IGMT1 (Indole glucosinolate O-methyltransferase 1) in Arabidopsis thaliana [Q9LPU5]

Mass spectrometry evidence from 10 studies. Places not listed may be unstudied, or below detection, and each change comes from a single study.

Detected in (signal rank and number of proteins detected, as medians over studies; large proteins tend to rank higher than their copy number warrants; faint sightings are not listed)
root — rank 590 of 5700 (6 studies, 290 to 1500)
seedling — rank 1700 of 5400 (4 studies, 540 to 2800)

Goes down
roots of Arabidopsis thaliana seedlings | G. diazotrophicus PAL5 volatiles (21 days) vs no volatiles | 1.7x (n=3)
roots of 15-day-old Arabidopsis thaliana seedlings | ctu2 mutant vs wild type | 2.4x (n=6)
roots of 11-day-old Arabidopsis thaliana seedlings | 10 mM KNO3 vs 1 mM KNO3, in nlp7 mutant | 1.7x (n=4)
roots of 11-day-old Arabidopsis thaliana seedlings | 10 mM KNO3 vs 1 mM KNO3, in anac mutant | 3x (n=3)